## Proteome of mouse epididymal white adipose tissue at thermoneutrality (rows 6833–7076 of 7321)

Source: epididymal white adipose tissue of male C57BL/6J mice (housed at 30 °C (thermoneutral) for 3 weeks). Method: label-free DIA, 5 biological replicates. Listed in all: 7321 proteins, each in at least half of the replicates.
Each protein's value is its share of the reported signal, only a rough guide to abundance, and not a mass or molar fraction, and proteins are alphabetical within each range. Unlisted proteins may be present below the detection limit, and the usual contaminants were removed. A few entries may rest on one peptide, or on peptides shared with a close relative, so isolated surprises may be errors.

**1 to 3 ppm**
Abraxas1 (BRCA1-A complex subunit Abraxas 1); Actr8 (Actin-related protein 8); Adck5 (Uncharacterized aarF domain-containing protein kinase 5); Afap1l1 (Actin filament-associated protein 1-like 1); Agtpbp1 (Cytosolic carboxypeptidase 1); Akr1c18 (Aldo-keto reductase family 1 member C18); Anapc7 (Anaphase-promoting complex subunit 7); Ang (Angiogenin); Ap4e1 (AP-4 complex subunit epsilon-1); Apoc4 (Apolipoprotein C-IV); Apof (Apolipoprotein F); Arhgap28 (Rho GTPase-activating protein 28); Arhgef40 (Rho guanine nucleotide exchange factor 40); Arln (Sarcoplasmic/endoplasmic reticulum calcium ATPase regulator ARLN); Ascc1 (Activating signal cointegrator 1 complex subunit 1); Atg101 (Autophagy-related protein 101); Atg13 (Autophagy-related protein 13); Atm (Serine-protein kinase ATM).
Atp2c1 (Calcium-transporting ATPase type 2C member 1); Atrn (Attractin); B9d2 (B9 domain-containing protein 2); Bbox1 (Gamma-butyrobetaine dioxygenase); Bin3 (Bridging integrator 3); Bmpr1a (Bone morphogenetic protein receptor type-1A); C1ql1/Fbxl19 (C1q-related factor); Cacul1 (CDK2-associated and cullin domain-containing protein 1); Camkmt (Calmodulin-lysine N-methyltransferase); Camsap2 (Calmodulin-regulated spectrin-associated protein 2); Cbx4 (E3 SUMO-protein ligase CBX4); Ccdc71 (Coiled-coil domain-containing protein 71); Ccdc85c (Coiled-coil domain-containing protein 85C); Ccn5 (CCN family member 5); Cd40 (Tumor necrosis factor receptor superfamily member 5); Cdc27 (Cell division cycle protein 27 homolog); Cdc42bpg (Serine/threonine-protein kinase MRCK gamma); Cdk19 (Cyclin-dependent kinase 19).
Cep135 (Centrosomal protein of 135 kDa); Cep250 (Centrosome-associated protein CEP250); Cep97 (Centrosomal protein of 97 kDa); Chl1 (Neural cell adhesion molecule L1-like protein); Chp2 (Calcineurin B homologous protein 2); Chpf (Chondroitin sulfate synthase 2); Ckmt2 (Creatine kinase S-type, mitochondrial); Clca3a1 (Calcium-activated chloride channel regulator 3A-1); Clec12a (C-type lectin domain family 12 member A); Clic3 (Chloride intracellular channel protein 3); Clk3 (Dual specificity protein kinase CLK3); Cmtm3 (CKLF-like MARVEL transmembrane domain-containing protein 3); Col28a1 (Collagen alpha-1(XXVIII) chain); Col9a1 (Collagen alpha-1(IX) chain); Colec11 (Collectin-11); Cpeb2 (Cytoplasmic polyadenylation element-binding protein 2); Crb2 (Protein crumbs homolog 2); Crybg3 (Beta/gamma crystallin domain-containing protein 3).
Ctnna2 (Catenin alpha-2); Cyp3a13 (Cytochrome P450 3A13); Dalrd3 (DALR anticodon-binding domain-containing protein 3); Dcaf5 (DDB1- and CUL4-associated factor 5); Ddb2 (DNA damage-binding protein 2); Ddhd1 (Phospholipase DDHD1); Ddx56 (Probable ATP-dependent RNA helicase DDX56); Dgka (Diacylglycerol kinase alpha); Dhrs13 (Dehydrogenase/reductase SDR family member 13); Dhx8 (ATP-dependent RNA helicase DHX8); Dnmbp (Dynamin-binding protein); Dnmt3a (DNA (cytosine-5)-methyltransferase 3A); Dstyk (Dual serine/threonine and tyrosine protein kinase); Dvl3 (Segment polarity protein dishevelled homolog DVL-3); Ecd (Protein ecdysoneless homolog); Ecm2 (Extracellular matrix protein 2); Eif1b (Eukaryotic translation initiation factor 1b); Elavl4 (ELAV-like protein 4).
Epm2a (Laforin); Ercc3 (General transcription and DNA repair factor IIH helicase/translocase subunit XPB); Evi5 (Ecotropic viral integration site 5 protein); Fam185a (Protein FAM185A); Fam76a (Protein FAM76A); Fgd3 (FYVE, RhoGEF and PH domain-containing protein 3); Fst (Follistatin); Fyb1 (FYN-binding protein 1); Gdpd1 (Lysophospholipase D GDPD1); Gkap1 (G kinase-anchoring protein 1); Gmip (GEM-interacting protein); Gpatch8 (G patch domain-containing protein 8); Gprc5a (Retinoic acid-induced protein 3); Gprin3 (G protein-regulated inducer of neurite outgrowth 3); Gtf2h1 (General transcription factor IIH subunit 1); H2ac15 (Histone H2A type 1-K); Hdac7 (Histone deacetylase 7); Heatr6 (HEAT repeat-containing protein 6).
Helz2 (3'-5' exoribonuclease HELZ2); Herc2 (E3 ubiquitin-protein ligase HERC2); Hide1 (Protein HIDE1); Higd2a (HIG1 domain family member 2A); Hltf (Helicase-like transcription factor); Hps1 (BLOC-3 complex member HPS1); Hps3 (BLOC-2 complex member HPS3); Hps6 (BLOC-2 complex member HPS6); Hsd17b2 (Estradiol 17-beta-dehydrogenase 2); Hsd3b5 (NADPH-dependent 3-keto-steroid reductase Hsd3b5); Htra1 (Serine protease HTRA1); Ift52 (Intraflagellar transport protein 52 homolog); Ift80 (Intraflagellar transport protein 80 homolog); Ift81 (Intraflagellar transport protein 81 homolog); Jmy (Junction-mediating and -regulatory protein); Kcnj8 (ATP-sensitive inward rectifier potassium channel 8); Kdm2a (Lysine-specific demethylase 2A); Khdc4 (KH homology domain-containing protein 4).
Kiaa0513 (Uncharacterized protein KIAA0513); Kif21a (Kinesin-like protein KIF21A); Ksr1 (Kinase suppressor of Ras 1); Ldlrap1 (Low density lipoprotein receptor adapter protein 1); Leprot (Leptin receptor gene-related protein); Lig1 (DNA ligase 1); Lmtk2 (Serine/threonine-protein kinase LMTK2); Loxl3 (Lysyl oxidase homolog 3); Lrrc9 (Leucine-rich repeat-containing protein 9); Lsr (Lipolysis-stimulated lipoprotein receptor); Ltv1 (Protein LTV1 homolog); Luc7l (Putative RNA-binding protein Luc7-like 1); Lztr1 (Leucine-zipper-like transcriptional regulator 1); Marchf6 (E3 ubiquitin-protein ligase MARCHF6); Mbd1 (Methyl-CpG-binding domain protein 1); Med1 (Mediator of RNA polymerase II transcription subunit 1); Med14 (Mediator of RNA polymerase II transcription subunit 14); Med4 (Mediator of RNA polymerase II transcription subunit 4).
Megf6 (Multiple epidermal growth factor-like domains protein 6); Mettl2 (tRNA N(3)-cytidine methyltransferase METTL2); Micall1 (MICAL-like protein 1); Mospd3 (Motile sperm domain-containing protein 3); Moxd1 (DBH-like monooxygenase protein 1); Mrpl33 (Large ribosomal subunit protein bL33m); Msl1 (Male-specific lethal 1 homolog); Myo5b/Myo5a (Unconventional myosin-Vb); Nab2 (NGFI-A-binding protein 2); Nat9 (Alpha/beta-tubulin-N-acetyltransferase 9); Ncoa7 (Nuclear receptor coactivator 7); Ncor1 (Nuclear receptor corepressor 1); Nedd1 (Protein NEDD1); Nipbl (Nipped-B-like protein); Nle1 (Notchless protein homolog 1); Noa1 (Nitric oxide-associated protein 1); Noc4l (Nucleolar complex protein 4 homolog); Nr1d1 (Nuclear receptor subfamily 1 group D member 1).
Ntm (Neurotrimin); Orai1 (Calcium release-activated calcium channel protein 1); Ormdl2 (ORM1-like protein 2); P01643 (Ig kappa chain V-V region MOPC 173); P3h3 (Prolyl 3-hydroxylase 3); Pagr1a (PAXIP1-associated glutamate-rich protein 1A); Pam (Peptidyl-glycine alpha-amidating monooxygenase); Pbx1 (Pre-B-cell leukemia transcription factor 1); Pde5a (cGMP-specific 3',5'-cyclic phosphodiesterase); Pigl (N-acetylglucosaminyl-phosphatidylinositol de-N-acetylase); Pigw (Glucosaminyl-phosphatidylinositol-acyltransferase PIGW); Pitx2 (Pituitary homeobox 2); Plekha1 (Pleckstrin homology domain-containing family A member 1); Plekhh1 (Pleckstrin homology domain-containing family H member 1); Pnkd (Probable thioesterase PNKD); Pnlip (Pancreatic triacylglycerol lipase); Pno1 (RNA-binding protein PNO1); Pola2 (DNA polymerase alpha subunit B).
Pparg (Peroxisome proliferator-activated receptor gamma); Ppp2r2c (Serine/threonine-protein phosphatase 2A 55 kDa regulatory subunit B gamma isoform); Prmt9 (Protein arginine N-methyltransferase 9); Prp4k (Serine/threonine-protein kinase PRP4 homolog); Psen2 (Presenilin-2); Ptpn14 (Tyrosine-protein phosphatase non-receptor type 14); Ptprs/Ptprd (Receptor-type tyrosine-protein phosphatase S); Pwwp3a (PWWP domain-containing DNA repair factor 3A); Q9D9H8 (Mitochondrial protein C2orf69 homolog); Rab2b (Ras-related protein Rab-2B); Radil (Ras-associating and dilute domain-containing protein); Rapgef3 (Rap guanine nucleotide exchange factor 3); Rbm28 (RNA-binding protein 28); Rcor3/Rcor1 (REST corepressor 3); Reep1 (Receptor expression-enhancing protein 1); Relb (Transcription factor RelB); Rfc5 (Replication factor C subunit 5); Rhoj (Rho-related GTP-binding protein RhoJ).
Rnf34 (E3 ubiquitin-protein ligase RNF34); Rnpepl1 (Aminopeptidase RNPEPL1); Rpp25l (Ribonuclease P protein subunit p25-like protein); Satl1 (Spermidine/spermine N(1)-acetyltransferase-like protein 1); Sbno1 (Protein strawberry notch homolog 1); Scin (Scinderin); Scn1b (Sodium channel regulatory subunit beta-1); Scn4a (Sodium channel protein type 4 subunit alpha); Sdhaf3 (Succinate dehydrogenase assembly factor 3, mitochondrial); Sdr9c7 (Short-chain dehydrogenase/reductase family 9C member 7); Sh2d3c (SH2 domain-containing protein 3C); Slc30a5 (Proton-coupled zinc antiporter SLC30A5); Slc39a6 (Zinc transporter ZIP6); Slc48a1 (Heme transporter HRG1); Slc7a6os (Probable RNA polymerase II nuclear localization protein SLC7A6OS); Smarcal1 (SWI/SNF-related matrix-associated actin-dependent regulator of chromatin subfamily A-like protein 1); Smdt1 (Essential MCU regulator, mitochondrial); Smg1 (Serine/threonine-protein kinase SMG1).
Smg7 (Nonsense-mediated mRNA decay factor SMG7); Snx10 (Sorting nexin-10); Snx24 (Sorting nexin-24); Soat1 (Sterol O-acyltransferase 1); Sos1 (Son of sevenless homolog 1); Sos2 (Son of sevenless homolog 2); Sp3 (Transcription factor Sp3); Specc1l (Cytospin-A); Stradb (STE20-related kinase adapter protein beta); Sytl2 (Synaptotagmin-like protein 2); Taf6 (Transcription initiation factor TFIID subunit 6); Tbc1d2 (TBC1 domain family member 2A); Tcaf1 (TRPM8 channel-associated factor 1); TCAIM (T-cell activation inhibitor, mitochondrial); Telo2 (Telomere length regulation protein TEL2 homolog); Ten1 (CST complex subunit TEN1); Terf2 (Telomeric repeat-binding factor 2); Tgfb1 (Transforming growth factor beta-1 proprotein).
Tle1 (Transducin-like enhancer protein 1); Tmem168 (Transmembrane protein 168); Tnfrsf1a (Tumor necrosis factor receptor superfamily member 1A); Traf2 (TNF receptor-associated factor 2); Trim26 (Tripartite motif-containing protein 26); Ttc7a (Tetratricopeptide repeat protein 7A); Ttpal (Alpha-tocopherol transfer protein-like); Uck2 (Uridine-cytidine kinase 2); Urb1 (Nucleolar pre-ribosomal-associated protein 1); Uri1 (Unconventional prefoldin RPB5 interactor); Usp3 (Ubiquitin carboxyl-terminal hydrolase 3); Utp3 (Something about silencing protein 10); Utp4 (U3 small nucleolar RNA-associated protein 4 homolog); Vamp4 (Vesicle-associated membrane protein 4); Wapl (Wings apart-like protein homolog); Wdr19 (WD repeat-containing protein 19); Wdr70 (WD repeat-containing protein 70); Xlr3c (X-linked lymphocyte-regulated protein 3C).
Xrcc4 (DNA repair protein XRCC4); Yeats4 (YEATS domain-containing protein 4); Zc3h12a/Zc3h12c (Endoribonuclease ZC3H12A); Zc3h4 (Zinc finger CCCH domain-containing protein 4); Zfx (Zinc finger X-chromosomal protein); Zfyve26 (Zinc finger FYVE domain-containing protein 26); Znf24 (Zinc finger protein 24); Znf330 (Zinc finger protein 330); Znf431 (Zinc finger protein 431); Znf703/Znf503 (Zinc finger protein 703).